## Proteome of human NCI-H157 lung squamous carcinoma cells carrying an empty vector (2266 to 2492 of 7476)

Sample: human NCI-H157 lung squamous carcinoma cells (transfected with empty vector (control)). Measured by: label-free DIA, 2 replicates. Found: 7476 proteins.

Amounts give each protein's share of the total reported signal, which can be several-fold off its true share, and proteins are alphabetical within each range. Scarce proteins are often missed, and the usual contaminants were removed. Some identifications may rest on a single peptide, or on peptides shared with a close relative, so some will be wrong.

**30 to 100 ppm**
Alanine--tRNA ligase, mitochondrial (AARS2); ATP-binding cassette sub-family F member 3 (ABCF3); Palmitoyl-protein thioesterase ABHD10, mitochondrial (ABHD10); Long-chain-fatty-acid--CoA ligase 4 (ACSL4); Actin, aortic smooth muscle (ACTA2); Activity-dependent neuroprotector homeobox protein (ADNP); Acylglycerol kinase, mitochondrial (AGK); Axin interactor, dorsalization-associated protein (AIDA); Anaphase-promoting complex subunit 7 (ANAPC7); Ankyrin repeat domain-containing protein 30B (ANKRD30B); Anillin (ANLN); Annexin A8-like protein 1 (ANXA8L1); Rho guanine nucleotide exchange factor 2 (ARHGEF2); ATPase family AAA domain-containing protein 3B (ATAD3B); Endoplasmic reticulum transmembrane helix translocase (ATP13A1).
ATP synthase F(0) complex subunit j, mitochondrial (ATP5MJ); V-type proton ATPase subunit S1 (ATP6AP1); V-type proton ATPase subunit C 1 (ATP6V1C1); BAG family molecular chaperone regulator 1 (BAG1); Bcl-2 homologous antagonist/killer (BAK1); Apoptosis regulator BAX (BAX); Tyrosine-protein kinase BAZ1B (BAZ1B); B-cell CLL/lymphoma 7 protein family member C (BCL7C); Ribosome biogenesis protein BMS1 homolog (BMS1); Vesicle transport protein SEC20 (BNIP1); Uncharacterized protein C1orf122 (C1orf122); Adenylyl cyclase-associated protein 2 (CAP2); Coiled-coil domain-containing protein 43 (CCDC43); PAT complex subunit CCDC47 (CCDC47); Coiled-coil domain-containing protein 91 (CCDC91).
Copper chaperone for superoxide dismutase (CCS); CD151 antigen (CD151); CDP-diacylglycerol--inositol 3-phosphatidyltransferase (CDIPT); Calcineurin B homologous protein 1 (CHP1); Cold-inducible RNA-binding protein (CIRBP); COP9 signalosome complex subunit 5 (COPS5); COP9 signalosome complex subunit 6 (COPS6); Cysteine-rich PDZ-binding protein (CRIPT); Cathepsin Z (CTSZ); Cullin-2 (CUL2); Cullin-4B (CUL4B); Uncharacterized protein CXorf38 (CXorf38); Cytoplasmic FMR1-interacting protein 1 (CYFIP1); Aspartate--tRNA ligase, mitochondrial (DARS2); m7GpppX diphosphatase (DCPS).
Deoxycytidylate deaminase (DCTD); Peroxisomal 2,4-dienoyl-CoA reductase [(3E)-enoyl-CoA-producing] (DECR2); Derlin-1 (DERL1); DnaJ homolog subfamily C member 21 (DNAJC21); Deoxynucleotidyltransferase terminal-interacting protein 2 (DNTTIP2); Polycomb protein EED (EED); EH domain-containing protein 4 (EHD4); Probable RNA-binding protein EIF1AD (EIF1AD); Eukaryotic translation initiation factor 4E type 2 (EIF4E2); Eukaryotic translation initiation factor 4 gamma 3 (EIF4G3); Elongator complex protein 1 (ELP1); Transcription and mRNA export factor ENY2 (ENY2); Exosome complex component CSL4 (EXOSC1); Fumarylacetoacetase (FAH); Protein FAM136A (FAM136A).
Protein FAM3C (FAM3C); Fanconi anemia group D2 protein (FANCD2); Fanconi anemia group I protein (FANCI); Squalene synthase (FDFT1); Protein flightless-1 homolog (FLII); Folylpolyglutamate synthase, mitochondrial (FPGS); Alpha-ketoglutarate-dependent dioxygenase FTO (FTO); RNA-binding protein FXR2 (FXR2); Guanine nucleotide-binding protein-like 1 (GNL1); Guanine nucleotide-binding protein-like 3-like protein (GNL3L); Vesicle transport protein GOT1B (GOLT1B); Glutamate-rich WD repeat-containing protein 1 (GRWD1); General transcription factor 3C polypeptide 5 (GTF3C5); Hydroxyacylglutathione hydrolase, mitochondrial (HAGH); Histidine--tRNA ligase, mitochondrial (HARS2).
Holocytochrome c-type synthase (HCCS); Histone deacetylase 2 (HDAC2); 5'-deoxynucleotidase HDDC2 (HDDC2); Huntingtin-interacting protein 1-related protein (HIP1R); Helicase-like transcription factor (HLTF); Heterogeneous nuclear ribonucleoprotein H2 (HNRNPH2); 4-hydroxyphenylpyruvate dioxygenase-like protein (HPDL); Heat shock 70 kDa protein 14 (HSPA14); DNA-binding protein inhibitor ID-1 (ID1); Interferon-induced 35 kDa protein (IFI35); Interferon-induced transmembrane protein 2 (IFITM2); Intraflagellar transport protein 25 homolog (IFT25); Immunoglobulin-binding protein 1 (IGBP1); Integrator complex subunit 13 (INTS13); Integrator complex subunit 3 (INTS3).
Iron-responsive element-binding protein 2 (IREB2); Probable E3 ubiquitin-protein ligase IRF2BPL (IRF2BPL); Protein ITPRID2 (ITPRID2); ER lumen protein-retaining receptor 2 (KDELR2); Kinesin-like protein KIF11 (KIF11); Kinesin light chain 1 (KLC1); Krueppel-like factor 5 (KLF5); Histone-lysine N-methyltransferase 2C (KMT2C); Ribosomal biogenesis protein LAS1L (LAS1L); DNA ligase 3 (LIG3); Alpha-2-macroglobulin receptor-associated protein (LRPAP1); U6 snRNA-associated Sm-like protein LSm2 (LSM2); Lymphocyte antigen 6K (LY6K); Protein LZIC (LZIC); Microtubule-associated protein 1S (MAP1S).
MAP7 domain-containing protein 1 (MAP7D1); Muscleblind-like protein 1 (MBNL1); Methylcrotonoyl-CoA carboxylase beta chain, mitochondrial (MCCC2); Chromatin modification-related protein MEAF6 (MEAF6); Molybdopterin synthase sulfur carrier subunit (MOCS2); Helicase MOV-10 (MOV10); DNA-3-methyladenine glycosylase (MPG); Large ribosomal subunit protein uL10m (MRPL10); Large ribosomal subunit protein bL20m (MRPL20); Large ribosomal subunit protein uL23m (MRPL23); Large ribosomal subunit protein mL38 (MRPL38); Large ribosomal subunit protein mL39 (MRPL39); Large ribosomal subunit protein mL44 (MRPL44); Large ribosomal subunit protein mL46 (MRPL46); Large ribosomal subunit protein mL54 (MRPL54).
Small ribosomal subunit protein uS10m (MRPS10); Small ribosomal subunit protein uS9m (MRPS9); RNA-binding protein Musashi homolog 2 (MSI2); ATP synthase F(0) complex subunit a (MT-ATP6); NADH-ubiquinone oxidoreductase chain 3 (MT-ND3); Phosphatidylinositol-3,5-bisphosphate 3-phosphatase MTMR2 (MTMR2); Poly(A) RNA polymerase, mitochondrial (MTPAP); Metaxin-1 (MTX1); Diphosphomevalonate decarboxylase (MVD); Condensin complex subunit 3 (NCAPG); Acyl carrier protein, mitochondrial (NDUFAB1); NADH dehydrogenase [ubiquinone] 1 beta subcomplex subunit 8, mitochondrial (NDUFB8); NADH dehydrogenase [ubiquinone] iron-sulfur protein 5 (NDUFS5); Negative elongation factor C/D (NELFCD); Nuclear factor 1 C-type (NFIC).
Deaminated glutathione amidase (NIT1); Neurolysin, mitochondrial (NLN); Nucleoside diphosphate kinase 3 (NME3); Nucleolar protein 3 (NOL3); Cytosolic Fe-S cluster assembly factor NUBP2 (NUBP2); NudC domain-containing protein 2 (NUDCD2); Nuclear pore complex protein Nup153 (NUP153); Nuclear pore complex protein Nup50 (NUP50); 2'-5'-oligoadenylate synthase 1 (OAS1); Oxysterol-binding protein 1 (OSBP); Mitochondrial inner membrane protein OXA1L (OXA1L); Protein PAT1 homolog 1 (PATL1); Choline-phosphate cytidylyltransferase A (PCYT1A); Protein RRP5 homolog (PDCD11); Protein disulfide-isomerase A5 (PDIA5).
PHD finger protein 6 (PHF6); Phosphatidylinositol-binding clathrin assembly protein (PICALM); GPI-anchor transamidase (PIGK); PIH1 domain-containing protein 1 (PIH1D1); Peptidyl-prolyl cis-trans isomerase NIMA-interacting 1 (PIN1); Presequence protease, mitochondrial (PITRM1); Pleiotropic regulator 1 (PLRG1); GDP-fucose protein O-fucosyltransferase 1 (POFUT1); DNA-directed RNA polymerase II subunit RPB1 (POLR2A); Phosphopantothenate--cysteine ligase (PPCS); Protein phosphatase 1 regulatory subunit 12A (PPP1R12A); Protein phosphatase inhibitor 2 (PPP1R2); Serine/threonine-protein phosphatase 2A 56 kDa regulatory subunit delta isoform (PPP2R5D); Serine/threonine-protein phosphatase 5 (PPP5C); PRA1 family protein 2 (PRAF2).
Protein regulator of cytokinesis 1 (PRC1); U4/U6 small nuclear ribonucleoprotein Prp4 (PRPF4); Protein PRRC2A (PRRC2A); Proteasome assembly chaperone 3 (PSMG3); Pseudouridylate synthase PUS7L (PUS7L); Poliovirus receptor (PVR); Periodic tryptophan protein 1 homolog (PWP1); Paxillin (PXN); Putative uncharacterized protein FLJ43343 (Q6ZUT4); Double-strand-break repair protein rad21 homolog (RAD21); RNA-binding protein 15 (RBM15); Pre-mRNA-splicing factor RBM22 (RBM22); All-trans-retinol 13,14-reductase (RETSAT); Replication factor C subunit 3 (RFC3); Man(5)GlcNAc(2)-PP-dolichol translocation protein RFT1 (RFT1).
Ribonuclease H2 subunit B (RNASEH2B); E3 ubiquitin-protein ligase RNF149 (RNF149); Small ribosomal subunit protein eS24 (RPS24); Ribosomal RNA processing protein 1 homolog B (RRP1B); Protein transport protein Sec24D (SEC24D); Endophilin-B1 (SH3GLB1); SHC SH2 domain-binding protein 1 (SHCBP1); S-phase kinase-associated protein 2 (SKP2); SLAIN motif-containing protein 2 (SLAIN2); Solute carrier family 49 member 4 (SLC49A4); High affinity cationic amino acid transporter 1 (SLC7A1); SAFB-like transcription modulator (SLTM); Small acidic protein (SMAP); SWI/SNF-related matrix-associated actin-dependent regulator of chromatin subfamily B member 1 (SMARCB1); Vacuolar-sorting protein SNF8 (SNF8).
Sorting nexin-12 (SNX12); Sorting nexin-9 (SNX9); Sterol O-acyltransferase 1 (SOAT1); Sperm-associated antigen 7 (SPAG7); Steroid receptor RNA activator 1 (SRA1); Syntaxin-7 (STX7); Syntaxin-binding protein 1 (STXBP1); Small ubiquitin-related modifier 1 (SUMO1); Protein SYS1 homolog (SYS1); TBC1 domain family member 5 (TBC1D5); FAST kinase domain-containing protein 4 (TBRG4); THO complex subunit 2 (THOC2); Tight junction protein 2 (TJP2); Transmembrane protein 205 (TMEM205); Transmembrane protein 214 (TMEM214).
Thioredoxin-related transmembrane protein 2 (TMX2); Tumor protein D53 (TPD52L1); Targeting protein for Xklp2 (TPX2); Trafficking protein particle complex subunit 2-like protein (TRAPPC2L); E3 ubiquitin-protein ligase TRIP12 (TRIP12); tRNA (guanine(26)-N(2))-dimethyltransferase (TRMT1); Twinfilin-2 (TWF2); Thioredoxin, mitochondrial (TXN2); UBX domain-containing protein 4 (UBXN4); Ubiquitin carboxyl-terminal hydrolase 15 (USP15); WD repeat-containing protein 74 (WDR74); Protein YIPF4 (YIPF4); Protein YIPF5 (YIPF5); Threonylcarbamoyl-AMP synthase (YRDC); Zinc finger protein 593 (ZNF593).
Zinc finger protein ZPR1 (ZPR1); Outer kinetochore KNL1 complex subunit ZWINT (ZWINT).